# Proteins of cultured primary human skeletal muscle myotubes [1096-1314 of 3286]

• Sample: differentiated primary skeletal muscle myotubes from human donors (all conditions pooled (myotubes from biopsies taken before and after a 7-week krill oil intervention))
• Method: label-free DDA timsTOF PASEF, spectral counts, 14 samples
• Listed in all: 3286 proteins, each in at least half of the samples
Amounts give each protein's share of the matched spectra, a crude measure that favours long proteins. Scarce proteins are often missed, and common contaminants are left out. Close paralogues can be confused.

1096. Sialate O-acetylesterase (SIAE)	0.027%
1097. Glutathione S-transferase kappa 1 (GSTK1)	0.027%
1098. Quinone oxidoreductase PIG3 (TP53I3)	0.027%
1099. Vacuolar protein sorting-associated protein VTA1 homolog (VTA1)	0.027%
1100. ATP-binding cassette sub-family D member 3 (ABCD3)	0.027%
1101. 26S proteasome non-ATPase regulatory subunit 7 (PSMD7)	0.027%
1102. Ras-related protein Rab-11B (RAB11B)	0.027%
1103. Aminoacylase-1 (ACY1)	0.027%
1104. NADH-cytochrome b5 reductase 1 (CYB5R1)	0.027%
1105. Double-stranded RNA-binding protein Staufen homolog 1 (STAU1)	0.027%
1106. WASH complex subunit 2A (WASHC2A)	0.027%
1107. NADP-dependent malic enzyme (ME1)	0.027%
1108. PRA1 family protein 3 (ARL6IP5)	0.027%
1109. Adaptin ear-binding coat-associated protein 2 (NECAP2)	0.027%
1110. Tensin-1 (TNS1)	0.027%
1111. Pyruvate dehydrogenase E1 component subunit alpha, somatic form, mitochondrial (PDHA1)	0.026%
1112. Golgin subfamily A member 2 (GOLGA2)	0.026%
1113. Glutaredoxin-1 (GLRX)	0.026%
1114. 1-phosphatidylinositol 4,5-bisphosphate phosphodiesterase delta-1 (PLCD1)	0.026%
1115. AP-1 complex subunit mu-1 (AP1M1)	0.026%
1116. Vesicular integral-membrane protein VIP36 (LMAN2)	0.026%
1117. ATP-dependent Clp protease proteolytic subunit, mitochondrial (CLPP)	0.026%
1118. Dihydrolipoyl dehydrogenase, mitochondrial (DLD)	0.026%
1119. Synaptopodin-2 (SYNPO2)	0.026%
1120. Insulin-like growth factor 2 mRNA-binding protein 2 (IGF2BP2)	0.026%
1121. Dynein light chain roadblock-type 1 (DYNLRB1)	0.026%
1122. NHP2-like protein 1 (SNU13)	0.026%
1123. Protein diaphanous homolog 1 (DIAPH1)	0.026%
1124. Large ribosomal subunit protein uL16 (RPL10)	0.026%
1125. Eukaryotic translation initiation factor 3 subunit K (EIF3K)	0.026%
1126. ADP-dependent glucokinase (ADPGK)	0.026%
1127. Arf-GAP with coiled-coil, ANK repeat and PH domain-containing protein 2 (ACAP2)	0.026%
1128. Far upstream element-binding protein 1 (FUBP1)	0.026%
1129. Melanotransferrin (MELTF)	0.026%
1130. Ras-related protein Rab-35 (RAB35)	0.026%
1131. Aminoacyl tRNA synthase complex-interacting multifunctional protein 2 (AIMP2)	0.026%
1132. Nucleolar RNA helicase 2 (DDX21)	0.026%
1133. Endoplasmic reticulum aminopeptidase 1 (ERAP1)	0.026%
1134. Elongation factor 1-beta (EEF1B2)	0.026%
1135. Large ribosomal subunit protein uL11 (RPL12)	0.026%
1136. AP2-associated protein kinase 1 (AAK1)	0.026%
1137. Peptidyl-prolyl cis-trans isomerase FKBP8 (FKBP8)	0.026%
1138. Septin-10 (SEPTIN10)	0.026%
1139. Programmed cell death protein 4 (PDCD4)	0.026%
1140. Eukaryotic translation initiation factor 3 subunit I (EIF3I)	0.026%
1141. S-adenosylmethionine synthase isoform type-2 (MAT2A)	0.026%
1142. Probable ATP-dependent RNA helicase DDX46 (DDX46)	0.026%
1143. LIM and senescent cell antigen-like-containing domain protein 1 (LIMS1)	0.026%
1144. Rho GTPase-activating protein 17 (ARHGAP17)	0.026%
1145. Importin subunit alpha-5 (KPNA1)	0.026%
1146. Engulfment and cell motility protein 2 (ELMO2)	0.026%
1147. Ras-related protein Rab-34 (RAB34)	0.026%
1148. Oxygen-dependent coproporphyrinogen-III oxidase, mitochondrial (CPOX)	0.026%
1149. Vesicle-trafficking protein SEC22b (SEC22B)	0.026%
1150. Obg-like ATPase 1 (OLA1)	0.026%
1151. H/ACA ribonucleoprotein complex subunit DKC1 (DKC1)	0.026%
1152. Collagen alpha-1(XIV) chain (COL14A1)	0.026%
1153. Epidermal growth factor receptor substrate 15 (EPS15)	0.026%
1154. Protein CDV3 homolog (CDV3)	0.026%
1155. Ubiquitin-like modifier-activating enzyme ATG7 (ATG7)	0.026%
1156. Ubiquitin-conjugating enzyme E2 L3 (UBE2L3)	0.026%
1157. Estradiol 17-beta-dehydrogenase 11 (HSD17B11)	0.026%
1158. GTPase-activating protein and VPS9 domain-containing protein 1 (GAPVD1)	0.026%
1159. Pre-B-cell leukemia transcription factor-interacting protein 1 (PBXIP1)	0.026%
1160. Translocation protein SEC63 homolog (SEC63)	0.026%
1161. Fructose-2,6-bisphosphatase TIGAR (TIGAR)	0.026%
1162. Neutral amino acid transporter B(0) (SLC1A5)	0.026%
1163. Lipoma-preferred partner (LPP)	0.025%
1164. Cytoplasmic dynein 1 light intermediate chain 1 (DYNC1LI1)	0.025%
1165. Electron transfer flavoprotein subunit beta (ETFB)	0.025%
1166. Secretory carrier-associated membrane protein 1 (SCAMP1)	0.025%
1167. DnaJ homolog subfamily A member 1 (DNAJA1)	0.025%
1168. Kynureninase (KYNU)	0.025%
1169. Protein S100-A6 (S100A6)	0.025%
1170. Malignant T-cell-amplified sequence 1 (MCTS1)	0.025%
1171. Endophilin-B1 (SH3GLB1)	0.025%
1172. Phosphatidylinositol-binding clathrin assembly protein (PICALM)	0.025%
1173. Aspartate aminotransferase, cytoplasmic (GOT1)	0.025%
1174. Serine/arginine-rich splicing factor 1 (SRSF1)	0.025%
1175. Gasdermin-E (GSDME)	0.025%
1176. Syntaxin-7 (STX7)	0.025%
1177. Proteasome subunit beta type-3 (PSMB3)	0.025%
1178. Transmembrane emp24 domain-containing protein 7 (TMED7)	0.025%
1179. Sorting nexin-17 (SNX17)	0.025%
1180. Probable cysteine--tRNA ligase, mitochondrial (CARS2)	0.025%
1181. Large ribosomal subunit protein eL30 (RPL30)	0.025%
1182. Transport and Golgi organization protein 1 homolog (MIA3)	0.025%
1183. Small ribosomal subunit protein uS8 (RPS15A)	0.025%
1184. Polyribonucleotide nucleotidyltransferase 1, mitochondrial (PNPT1)	0.025%
1185. Tubulin-specific chaperone E (TBCE)	0.025%
1186. NIF3-like protein 1 (NIF3L1)	0.025%
1187. CCR4-NOT transcription complex subunit 1 (CNOT1)	0.025%
1188. Ribosomal protein S6 kinase alpha-3 (RPS6KA3)	0.025%
1189. Sorbin and SH3 domain-containing protein 2 (SORBS2)	0.025%
1190. Dolichyl-diphosphooligosaccharide--protein glycosyltransferase subunit STT3A (STT3A)	0.025%
1191. Large ribosomal subunit protein eL15 (RPL15)	0.025%
1192. Endoplasmic reticulum lectin 1 (ERLEC1)	0.025%
1193. Scaffold attachment factor B1 (SAFB)	0.025%
1194. Lamina-associated polypeptide 2, isoforms beta/gamma (TMPO)	0.025%
1195. ADP-sugar pyrophosphatase (NUDT5)	0.025%
1196. Small ribosomal subunit protein uS7 (RPS5)	0.025%
1197. Dehydrogenase/reductase SDR family member 6 (BDH2)	0.025%
1198. NAD(P)H dehydrogenase [quinone] 1 (NQO1)	0.025%
1199. Mitochondrial antiviral-signaling protein (MAVS)	0.025%
1200. Proteasome activator complex subunit 2 (PSME2)	0.025%
1201. Thymidine phosphorylase (TYMP)	0.025%
1202. Retinol dehydrogenase 10 (RDH10)	0.025%
1203. Rho guanine nucleotide exchange factor 2 (ARHGEF2)	0.025%
1204. Basigin (BSG)	0.025%
1205. Activator of 90 kDa heat shock protein ATPase homolog 1 (AHSA1)	0.025%
1206. D-dopachrome decarboxylase (DDT)	0.025%
1207. ATP synthase F(0) complex subunit f, mitochondrial (ATP5MF)	0.025%
1208. CCHC-type zinc finger nucleic acid binding protein (CNBP)	0.024%
1209. Ras-related protein Rab-6A (RAB6A)	0.024%
1210. SUMO-activating enzyme subunit 2 (UBA2)	0.024%
1211. Nuclear pore complex protein Nup214 (NUP214)	0.024%
1212. Proliferating cell nuclear antigen (PCNA)	0.024%
1213. Cysteine desulfurase (NFS1)	0.024%
1214. Centrosomal protein of 170 kDa (CEP170)	0.024%
1215. Mitochondrial-processing peptidase subunit beta (PMPCB)	0.024%
1216. Acidic leucine-rich nuclear phosphoprotein 32 family member A (ANP32A)	0.024%
1217. Protein mono-ADP-ribosyltransferase PARP4 (PARP4)	0.024%
1218. F-box-like/WD repeat-containing protein TBL1XR1 (TBL1XR1)	0.024%
1219. Alpha-taxilin (TXLNA)	0.024%
1220. Guanine nucleotide-binding protein G(q) subunit alpha (GNAQ)	0.024%
1221. Long-chain fatty acid transport protein 1 (SLC27A1)	0.024%
1222. Reversion-inducing cysteine-rich protein with Kazal motifs (RECK)	0.024%
1223. Ras-related protein Rab-10 (RAB10)	0.024%
1224. Protein phosphatase methylesterase 1 (PPME1)	0.024%
1225. MICOS complex subunit MIC27 (APOOL)	0.024%
1226. Epididymis-specific alpha-mannosidase (MAN2B2)	0.024%
1227. Alpha-parvin (PARVA)	0.024%
1228. Ubiquitin conjugation factor E4 A (UBE4A)	0.024%
1229. ATP synthase peripheral stalk subunit F6, mitochondrial (ATP5PF)	0.024%
1230. Argininosuccinate synthase (ASS1)	0.024%
1231. Nuclear factor NF-kappa-B p105 subunit (NFKB1)	0.024%
1232. Uroporphyrinogen decarboxylase (UROD)	0.024%
1233. La-related protein 1 (LARP1)	0.024%
1234. Eukaryotic translation initiation factor 3 subunit G (EIF3G)	0.024%
1235. SERPINE1 mRNA-binding protein 1 (SERBP1)	0.024%
1236. Probable ATP-dependent RNA helicase DDX6 (DDX6)	0.024%
1237. Brain acid soluble protein 1 (BASP1)	0.024%
1238. Phosphoribosyl pyrophosphate synthase-associated protein 2 (PRPSAP2)	0.024%
1239. Prostaglandin E synthase 2 (PTGES2)	0.024%
1240. Neurochondrin (NCDN)	0.024%
1241. Glycogenin-1 (GYG1)	0.024%
1242. Axin interactor, dorsalization-associated protein (AIDA)	0.024%
1243. MTOR-associated protein MEAK7 (MEAK7)	0.024%
1244. Nexilin (NEXN)	0.024%
1245. Acylglycerol kinase, mitochondrial (AGK)	0.024%
1246. Dynein light chain Tctex-type 1 (DYNLT1)	0.024%
1247. COP9 signalosome complex subunit 1 (GPS1)	0.024%
1248. Dehydrogenase/reductase SDR family member 4 (DHRS4)	0.024%
1249. Dihydropyrimidinase-related protein 3 (DPYSL3)	0.023%
1250. CD59 glycoprotein (CD59)	0.023%
1251. Armadillo repeat-containing protein 10 (ARMC10)	0.023%
1252. Glutathione synthetase (GSS)	0.023%
1253. COP9 signalosome complex subunit 2 (COPS2)	0.023%
1254. Calcium uniporter protein, mitochondrial (MCU)	0.023%
1255. Retinol dehydrogenase 11 (RDH11)	0.023%
1256. 2',5'-phosphodiesterase 12 (PDE12)	0.023%
1257. Protein canopy homolog 2 (CNPY2)	0.023%
1258. Large ribosomal subunit protein eL14 (RPL14)	0.023%
1259. Ras suppressor protein 1 (RSU1)	0.023%
1260. Peptidyl-tRNA hydrolase 2, mitochondrial (PTRH2)	0.023%
1261. Cell division cycle and apoptosis regulator protein 1 (CCAR1)	0.023%
1262. Guanine nucleotide-binding protein G(s) subunit alpha isoforms short (GNAS)	0.023%
1263. Serine/threonine-protein phosphatase 2A activator (PTPA)	0.023%
1264. Heme-binding protein 1 (HEBP1)	0.023%
1265. Succinate--CoA ligase [ADP-forming] subunit beta, mitochondrial (SUCLA2)	0.023%
1266. Stimulator of interferon genes protein (STING1)	0.023%
1267. Protein SEC13 homolog (SEC13)	0.023%
1268. ADP/ATP translocase 2 (SLC25A5)	0.023%
1269. Protein FAM98B (FAM98B)	0.023%
1270. Activating signal cointegrator 1 complex subunit 3 (ASCC3)	0.023%
1271. Oligoribonuclease, mitochondrial (REXO2)	0.023%
1272. Large ribosomal subunit protein mL37 (MRPL37)	0.023%
1273. Large ribosomal subunit protein uL23 (RPL23A)	0.023%
1274. Dynactin subunit 4 (DCTN4)	0.023%
1275. Pleckstrin homology-like domain family B member 1 (PHLDB1)	0.023%
1276. Inorganic pyrophosphatase 2, mitochondrial (PPA2)	0.023%
1277. Nuclear protein localization protein 4 homolog (NPLOC4)	0.023%
1278. WD repeat-containing protein 82 (WDR82)	0.023%
1279. Mitochondrial import receptor subunit TOM22 homolog (TOMM22)	0.023%
1280. Tropomyosin alpha-1 chain (TPM1)	0.023%
1281. Peptidyl-prolyl cis-trans isomerase FKBP4 (FKBP4)	0.023%
1282. Methionine aminopeptidase 2 (METAP2)	0.023%
1283. Heme-binding protein 2 (HEBP2)	0.023%
1284. 45 kDa calcium-binding protein (SDF4)	0.023%
1285. V-type proton ATPase subunit E 1 (ATP6V1E1)	0.023%
1286. Endoplasmic reticulum resident protein 44 (ERP44)	0.023%
1287. Large ribosomal subunit protein P1 (RPLP1)	0.023%
1288. Contactin-associated protein 1 (CNTNAP1)	0.023%
1289. Programmed cell death protein 5 (PDCD5)	0.023%
1290. Low molecular weight phosphotyrosine protein phosphatase (ACP1)	0.023%
1291. Tyrosine-protein phosphatase non-receptor type 11 (PTPN11)	0.023%
1292. Bifunctional 3'-phosphoadenosine 5'-phosphosulfate synthase 1 (PAPSS1)	0.023%
1293. Proteasome subunit beta type-6 (PSMB6)	0.023%
1294. Prostaglandin E synthase 3 (PTGES3)	0.023%
1295. Peroxisomal membrane protein 11B (PEX11B)	0.023%
1296. NAD(P)H-hydrate epimerase (NAXE)	0.023%
1297. Heat shock 70 kDa protein 4L (HSPA4L)	0.023%
1298. Heme oxygenase 2 (HMOX2)	0.022%
1299. Syntaxin-5 (STX5)	0.022%
1300. Glutathione S-transferase LANCL1 (LANCL1)	0.022%
1301. Cytochrome c oxidase subunit 4 isoform 1, mitochondrial (COX4I1)	0.022%
1302. Large proline-rich protein BAG6 (BAG6)	0.022%
1303. Prolyl 3-hydroxylase 3 (P3H3)	0.022%
1304. Laminin subunit alpha-4 (LAMA4)	0.022%
1305. Striatin-3 (STRN3)	0.022%
1306. Large ribosomal subunit protein mL44 (MRPL44)	0.022%
1307. Large ribosomal subunit protein uL13 (RPL13A)	0.022%
1308. DnaJ homolog subfamily C member 10 (DNAJC10)	0.022%
1309. Leucine zipper transcription factor-like protein 1 (LZTFL1)	0.022%
1310. Oxaloacetate tautomerase FAHD1, mitochondrial (FAHD1)	0.022%
1311. Liprin-alpha-1 (PPFIA1)	0.022%
1312. NEDD8-activating enzyme E1 regulatory subunit (NAE1)	0.022%
1313. Profilin-2 (PFN2)	0.022%
1314. Lipase maturation factor 2 (LMF2)	0.022%